**SAUSA300_1700 (Polysaccharide biosynthesis protein), Staphylococcus aureus**

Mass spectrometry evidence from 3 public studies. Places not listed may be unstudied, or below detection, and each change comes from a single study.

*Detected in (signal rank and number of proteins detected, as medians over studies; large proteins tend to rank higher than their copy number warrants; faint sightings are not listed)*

cultured cells [no. 1000 of 1900 (2 studies, 900 to 1100)]

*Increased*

growth in milk vs growth on BHI, in Staphylococcus aureus JE2 (MRSA) cultures grown on agar: 1.8-fold (n=5)

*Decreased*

16 h vs 3 h of growth, in cells of Staphylococcus aureus USA300 LAC grown in TSB: 1.8-fold (n=4)